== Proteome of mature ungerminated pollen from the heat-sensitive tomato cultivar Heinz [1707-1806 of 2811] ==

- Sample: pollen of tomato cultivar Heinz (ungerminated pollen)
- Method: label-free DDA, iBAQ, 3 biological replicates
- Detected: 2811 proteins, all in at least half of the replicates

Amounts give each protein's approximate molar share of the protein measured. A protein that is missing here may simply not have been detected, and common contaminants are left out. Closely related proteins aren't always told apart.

gene_or_accession	protein	organism	abundance (ppm)
Solyc05g015250.2.1Mannosyl-oligosacchari	Solyc05g015250.2.1 Mannosyl-oligosaccharide glucosidase GC.1		19
Solyc04g050520.3.1Translationalactivator	Solyc04g050520.3.1 Translational activator GC.1		19
CTI12_AA024140	Solyc06g060070.3.1 2-oxoglutarate (2OG) and Fe(II)-dependent oxygenase superfamily protein (AHRD V3.3 *** A0A2U1QIX6_ARTAN)	Artemisia annua	19
Q6V9I4	Solyc08g005590.5.1 SWIb domain-containing protein (AHRD V3.11 *** tr	Solanum lycopersicum	19
CQW23_17984	Solyc07g064810.3.1 Imidazole glycerol phosphate synthase hisHF (AHRD V3.3 *** A0A2G2WFL7_CAPBA)	Capsicum baccatum	19
A0A2K3N0X5	Solyc06g082270.2.1 Mitochondrial import inner membrane translocase subunit TIM17-like protein (AHRD V3.3 *** A0A2K3N0X5_TRIPR)	Trifolium pratense	19
A0A2U1PX72	Solyc02g078940.3.1 Oxidoreductase, zinc-binding dehydrogenase family protein (AHRD V3.3 *** A0A2U1PX72_ARTAN)	Artemisia annua	19
A0A200RCU3	Solyc04g024530.3.1 Actin-related protein (AHRD V3.3 *** A0A200RCU3_9MAGN)	Macleaya cordata	19
A0A1U8H1H8	Solyc01g097660.2.1 pectinesterase inhibitor-like (AHRD V3.3 *** A0A1U8H1H8_CAPAN)		19
A0A2G3C0S2	Solyc07g054140.3.1 Syntaxin (AHRD V3.3 *** A0A2G3C0S2_CAPCH)		19
CQW23_30898	Solyc06g063410.4.1 ATP-dependent Clp protease ATP-binding subunit ClpX (AHRD V3.3 *** A0A2G2V959_CAPBA)	Capsicum baccatum	19
CTI12_AA320250	Solyc01g104870.3.1 ENTH/ANTH/VHS superfamily protein (AHRD V3.3 *-* A0A2U1N0Z9_ARTAN)	Artemisia annua	19
CHI	Solyc05g010320.4.1 Chalcone-flavonone isomerase family protein (AHRD V3.3 *** A0A193AUW5_SOLME)	Solanum lycopersicum	19
CTI12_AA267170	Solyc08g006030.4.1 Myosin heavy chain-related protein (AHRD V3.3 *** A0A2U1NGZ8_ARTAN)	Artemisia annua	19
A0A1U8FVR8	Solyc02g084020.3.1 Small nuclear ribonucleoprotein Sm D3 (AHRD V3.3 *** A0A1U8FVR8_CAPAN)	Capsicum annuum	19
Solyc07g052913.1.1krueppel-likefactor(AH	Solyc07g052913.1.1 krueppel-like factor (AHRD V3.3 *** AT5G16950.1)		19
CTI12_AA091320	Solyc03g121270.3.1 IAA-amino acid hydrolase ILR1-like protein (AHRD V3.3 *** A0A2U1PZX6_ARTAN)	Artemisia annua	18
CTI12_AA336540	Solyc03g098460.3.1 NAD(P)-binding Rossmann-fold superfamily protein (AHRD V3.3 *** A0A2U1MVW0_ARTAN)	Artemisia annua	18
BVC80_9065g84	Solyc04g049630.3.1 Peptidase S9 (AHRD V3.3 *** A0A200PNL2_9MAGN)	Macleaya cordata	18
GA_TR18585_c2_g1_i1_g.59609	Solyc08g076570.3.1 Phosphatidylinositol-glycan biosynthesis class X protein (AHRD V3.3 *** A0A1J3DGI3_NOCCA)	Noccaea caerulescens	18
Solyc01g105980.3.1vacuoleprotein(AHRDV3.	Solyc01g105980.3.1 vacuole protein (AHRD V3.3 *** AT4G33625.1)		18
CFOL_v3_06272	Solyc09g092350.1.1 PMEI domain-containing protein (AHRD V3.3 *-* A0A1Q3B489_CEPFO)	Cephalotus follicularis	18
CTI12_AA621300	Solyc08g023440.3.1 Early-responsive to dehydration stress protein (ERD4) (AHRD V3.3 *** A0A2U1KBS2_ARTAN)	Artemisia annua	18
T459_11734	Solyc06g060100.3.1 Mannose-6-phosphate isomerase (AHRD V3.3 *** A0A1U8GQ16_CAPAN)	Capsicum annuum	18
Q00LS7	Solyc02g021550.3.1 Eukaryotic translation initiation factor 4E (AHRD V3.3 *** Q00LS7_NICBE)	Nicotiana benthamiana	18
CFOL_v3_35014	Solyc05g009240.3.1 DUF639 domain-containing protein (AHRD V3.3 *** A0A1Q3DGQ0_CEPFO)	Cephalotus follicularis	18
T459_10498	Solyc03g116390.5.1 Late embryogenesis abundant protein Dc3 (AHRD V3.11 *** tr	Capsicum annuum	18
L195_g015087	Solyc06g060420.3.1 Prolyl-tRNA synthetase associated domain-containing protein 1-like (AHRD V3.3 *** A0A2K3MME3_TRIPR)	Trifolium pratense	18
T459_04134	Solyc02g062790.3.1 Proline-rich receptor-like protein kinase PERK7 (AHRD V3.3 *** A0A2G3A4A7_CAPAN)	Capsicum annuum	18
A0A1U8EWD8	Solyc12g036200.2.1 Peptidyl-prolyl cis-trans isomerase (AHRD V3.3 *** A0A1U8EWD8_CAPAN),Pfam:PF13616	Capsicum annuum	18
A0A2G3CZB2	Solyc03g115750.1.1 Xyloglucan galactosyltransferase KATAMARI1-like protein (AHRD V3.3 *** A0A2G3CZB2_CAPCH)		18
At4g24380	Solyc04g074950.3.1 Dihydrofolate reductase (AHRD V3.3 *** A0A1P8B8P6_ARATH)	Arabidopsis thaliana	18
A0A2G3CD11	Solyc12g010390.2.1 Transmembrane 9 superfamily member (AHRD V3.3 *** A0A2G3CD11_CAPCH)		18
T459_16173	Solyc06g005800.3.1 Serine/threonine-protein phosphatase (AHRD V3.3 *** A0A2G2Z893_CAPAN)	Capsicum annuum	18
Os09g0440300	Solyc03g122310.4.1 Aldehyde dehydrogenase (AHRD V3.3 *** Q69P84_ORYSJ)	Oryza sativa	18
Solyc08g007860.4.1Lysophospholipidacyltr	Solyc08g007860.4.1 Lysophospholipid acyltransferase.1		18
Solyc02g086880.4.1formatedehydrogenase	Solyc02g086880.4.1 formate dehydrogenase		18
T459_26343	Solyc10g081610.2.1 Ubiquitin carboxyl-terminal hydrolase 12 (AHRD V3.3 *** A0A2G2YN95_CAPAN)	Capsicum annuum	18
T459_29417	Solyc03g059030.4.1 CDK5RAP3-like protein (AHRD V3.3 *** A0A2G2Y5I9_CAPAN)	Capsicum annuum	18
CTI12_AA536240	Solyc10g061840.3.1 S-adenosyl-L-methionine-dependent methyltransferases superfamily protein (AHRD V3.3 *** A0A2U1L2R0_ARTAN)	Artemisia annua	18
A0A2G3AXP6	Solyc01g100170.3.1 Syntaxin (AHRD V3.3 *** A0A2G3AXP6_CAPCH)		18
A0A2G3BFC7	Solyc10g085750.2.1 Polyadenylate-binding protein (AHRD V3.3 *** A0A2G3BFC7_CAPCH)		18
A0A2G3DFM9	Solyc01g010390.3.1 Beta-glucosidase 34 (AHRD V3.3 *** A0A2G3DFM9_CAPCH)		18
A0A2G3DFJ0	Solyc01g060470.3.1 Importin subunit alpha (AHRD V3.3 *** A0A2G3DFJ0_CAPCH)		17
LOC109000754	Solyc07g065745.1.1 GBF-interacting protein 1-like (AHRD V3.3 *-* A0A2I4FNQ4_9ROSI)	Juglans regia	17
BVC80_8545g9	Solyc12g038920.2.1 Protein kinase domain (AHRD V3.3 *** A0A200QQM3_9MAGN)	Macleaya cordata	17
LOC108989765	Solyc07g026960.3.1 xaa-Pro dipeptidase (AHRD V3.3 *** A0A2I4EI13_9ROSI)	Juglans regia	17
A0A2G3BX83	Solyc07g006100.4.1 Oxysterol-binding protein-related protein 1D (AHRD V3.3 *** A0A2G3BX83_CAPCH)		17
Solyc09g011920.3.1uncouplingproteinAF472	Solyc09g011920.3.1 uncoupling protein AF472619		17
MUF8.1	Solyc01g095550.2.1 Protein kinase family protein (AHRD V3.3 *** Q9FGG5_ARATH)	Arabidopsis thaliana	17
At2g15730	Solyc10g050870.3.1 P-loop containing nucleoside triphosphate hydrolases superfamily protein (AHRD V3.3 *** A0A1P8B1U7_ARATH)	Arabidopsis thaliana	17
CTI12_AA060600	Solyc08g023500.5.1 Metallo-hydrolase/oxidoreductase superfamily protein (AHRD V3.11 *** tr	Artemisia annua	17
T459_24500	Solyc12g010360.2.1 Plasma membrane ATPase (AHRD V3.3 *** A0A1U8E8S2_CAPAN)	Capsicum annuum	17
T459_26816	Solyc05g009160.3.1 Chaperone protein dnaJ 16 (AHRD V3.3 *** A0A1U8ELY3_CAPAN)	Capsicum annuum	17
T459_27120	Solyc05g012160.3.1 Protein SPIRAL1-like 2 (AHRD V3.3 *** A0A2G2YD05_CAPAN)	Capsicum annuum	17
B6TTI7	Solyc08g082700.3.1 26S proteasome non-ATPase regulatory subunit 8 (AHRD V3.3 *** B6TTI7_MAIZE)	Zea mays	17
At5g09430	Solyc10g047340.2.1 Alpha/beta-Hydrolases superfamily protein (AHRD V3.3 *** Q4PSG2_ARATH)	Arabidopsis thaliana	17
Solyc09g009170.4.1ACI14	Solyc09g009170.4.1 ACI14		17
CTI12_AA533390	Solyc11g005060.2.1 NADH:ubiquinone oxidoreductase intermediate-associated protein 30 (AHRD V3.3 *** A0A2U1L3K2_ARTAN)	Artemisia annua	17
LOC100285843	Solyc06g053200.3.1 6-phosphogluconolactonase (AHRD V3.3 *** B6UAK0_MAIZE)	Zea mays	17
BVC80_9083g142	Solyc02g089110.3.1 Mitochondrial carrier protein (AHRD V3.3 *** A0A200PRK7_9MAGN)	Macleaya cordata	17
A0A2G3B0H6	Solyc11g008890.2.1 GDT1-like protein 3 (AHRD V3.3 *** A0A2G3B0H6_CAPCH)		17
DL3665C	Solyc07g052640.3.1 Glycosyltransferase (DUF604) (AHRD V3.3 *** F4JJF6_ARATH)	Arabidopsis thaliana	17
Solyc08g023470.3.1geranylpyrophosphatesy	Solyc08g023470.3.1 geranyl pyrophosphate synthase		17
SCL30A	Solyc01g005820.4.1 Serine/arginine-rich-splicing factor SCL30A (AHRD V3.3 *** A0A0M9UMR8_NICAT)	Nicotiana attenuata	17
CTI12_AA029940	Solyc12g055820.3.1 Cinnamyl-alcohol dehydrogenase (AHRD V3.3 *** A0A2U1QH68_ARTAN)	Artemisia annua	17
CQW23_16192	Solyc07g006850.3.1 Xyloglucan endotransglucosylase/hydrolase (AHRD V3.3 *** A0A2G2WAC4_CAPBA)	Capsicum baccatum	17
At5g14680	Solyc12g062860.2.1 Adenine nucleotide alpha hydrolases-like superfamily protein (AHRD V3.3 *** Q9LYJ2_ARATH)	Arabidopsis thaliana	17
BVC80_1543g271	Solyc12g099360.2.1 AMP-dependent synthetase/ligase (AHRD V3.3 *** A0A200R265_9MAGN)	Macleaya cordata	17
At5g12950	Solyc12g100120.2.1 Proline-tRNA ligase (DUF1680) (AHRD V3.3 *** Q9LXU4_ARATH)	Arabidopsis thaliana	17
Solyc02g091970.4.1SlBCAT3	Solyc02g091970.4.1 SlBCAT3		17
OPB	Solyc02g050240.5.1 Oligopeptidase B (AHRD V3.11 *** tr	Capsicum annuum	17
B6UFA0	Solyc09g074360.4.1 RNA binding protein (AHRD V3.3 *** B6UFA0_MAIZE)	Zea mays	17
CQW23_21524	Solyc09g010970.5.1 Carbonic anhydrase (AHRD V3.11 *** tr	Capsicum baccatum	17
A0A2G2Z6B1	Solyc07g066470.3.1 Porphobilinogen deaminase, chloroplastic (AHRD V3.3 *** A0A2G2Z6B1_CAPAN)	Capsicum annuum	17
SAB	Solyc12g088010.2.1 HYPERSENSITIVE TO PI STARVATION 4 (AHRD V3.3 *** F4I9T6_ARATH)	Arabidopsis thaliana	17
A0A1U8EDZ1	Solyc01g090690.5.1 Elongation factor G, mitochondrial (AHRD V3.11 *** tr	Capsicum annuum	16
A0A2G3B0U3	Solyc11g008340.3.1 Exocyst complex component SEC8 (AHRD V3.11 *** tr		16
CQW23_23148	Solyc10g006240.3.1 Pyridoxal phosphate homeostasis protein (AHRD V3.3 *** A0A2G2VR44_CAPBA)	Capsicum baccatum	16
LOC108997360	Solyc04g045480.3.1 Ubiquitin thioesterase (AHRD V3.3 *** A0A2I4FBU8_9ROSI)	Juglans regia	16
Solyc10g083270.3.1Alpha/betahydrolasedom	Solyc10g083270.3.1 Alpha/beta hydrolase domain-containing protein .1		16
T459_28396	Solyc11g072010.3.1 Homoserine dehydrogenase (AHRD V3.3 *** A0A1U8EXE8_CAPAN)	Capsicum annuum	16
Solyc04g010220.3.1centrosomalproteinof13	Solyc04g010220.3.1 centrosomal protein of 135 kDa-like protein (AHRD V3.3 *** AT2G37370.3)		16
A0A2G2VMD7	Solyc05g005800.5.1 Threonine--tRNA ligase, cytoplasmic (AHRD V3.11 *** tr	Capsicum baccatum	16
GA_TR19852_c2_g1_i1_g.65648	Solyc10g024320.2.1 Lon protease homolog (AHRD V3.3 *** A0A1J3CVW6_NOCCA)	Noccaea caerulescens	16
Solyc08g007420.3.1LELDH2L-lactatedehydro	Solyc08g007420.3.1 LELDH2 L-lactate dehydrogenase		16
T459_21075	Solyc10g005660.3.1 COP9 signalosome complex subunit 6a (AHRD V3.3 *** A0A1U8HM32_CAPAN)	Capsicum annuum	16
LOC108993502	Solyc07g056370.3.1 peroxisomal and mitochondrial division factor 2-like (AHRD V3.3 *-* A0A2I4EX70_9ROSI)	Juglans regia	16
CQW23_18052	Solyc12g014560.3.1 Cell division protein FtsZ (AHRD V3.3 *** A0A2G2WFK7_CAPBA)	Capsicum baccatum	16
T459_13290	Solyc04g080610.3.1 Ornithine carbamoyltransferase (AHRD V3.3 *** A0A1U8GBM0_CAPAN)	Capsicum annuum	16
BVC80_1769g66	Solyc03g097060.4.1 Exostosin-like (AHRD V3.3 *** A0A200QTM8_9MAGN)	Macleaya cordata	16
CTI12_AA490270	Solyc02g082490.4.1 Protein phosphatase 2C family protein (AHRD V3.3 *** A0A2U1LH09_ARTAN)	Artemisia annua	16
BVC80_1195g19	Solyc07g032080.3.1 V-type proton ATPase subunit a (AHRD V3.3 *** A0A200RCE4_9MAGN)	Macleaya cordata	16
Solyc03g071750.3.13-phosphoinositide-dep	Solyc03g071750.3.1 3-phosphoinositide-dependent protein kinase.1		16
Solyc08g081010.3.1gamma-glutamylcysteine	Solyc08g081010.3.1 gamma-glutamylcysteine synthetase 1		16
Solyc04g150113.2.1threonine-tRNAligase2C			16
GLOIN_2v1731201	Solyc11g033280.2.1 ATP-dependent RNA helicase (AHRD V3.3 *** U9T5U8_RHIID)	Rhizophagus irregularis	16
A0A2G3CCR7	Solyc03g111850.3.1 Indole-3-glycerol phosphate synthase (AHRD V3.3 *** A0A2G3CCR7_CAPCH)		16
A0A2G3CP16	Solyc04g076320.5.1 Argininosuccinate lyase (AHRD V3.11 *** tr		16
Solyc12g010320.2.1temperature-inducedlip	Solyc12g010320.2.1 temperature-induced lipocalin		16